# Cer 18:0;O2/18:1

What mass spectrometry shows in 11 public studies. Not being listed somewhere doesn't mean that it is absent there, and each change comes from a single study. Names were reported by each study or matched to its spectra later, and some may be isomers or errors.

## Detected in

blood plasma (Homo sapiens) [2 studies]
liver (Mus musculus) [2 studies]
liver tumor (Mus musculus) [2 studies]
liver (Homo sapiens) [1 study]
urine (Homo sapiens) [1 study]
feces (Mus musculus) [1 study]
bone marrow-derived macrophages (Mus musculus) [1 study]
lung (Mus musculus) [1 study]
lung (Mus musculus with Mycobacterium tuberculosis) [1 study]
inguinal adipose tissue (Mus musculus) [1 study]
perigonadal adipose tissue (Mus musculus) [1 study]

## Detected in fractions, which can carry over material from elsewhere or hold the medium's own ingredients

egg, lipid extract (Apis mellifera) [1 study]
SH-SY5Y cells, endolysosomes (Homo sapiens) [1 study]
heart, mitochondria (Mus musculus) [1 study]

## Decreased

bone marrow-derived macrophages from C57BL/6J mice; TLR2 ligand (48 h) vs untreated: quantified only in WT untreated (n=4)
bone marrow-derived macrophages from C57BL/6J mice; TLR7 ligand (48 h) vs untreated: quantified only in WT untreated (n=4)
bone marrow-derived macrophages from C57BL/6J mice; TLR9 ligand (48 h) vs untreated: quantified only in WT untreated (n=4)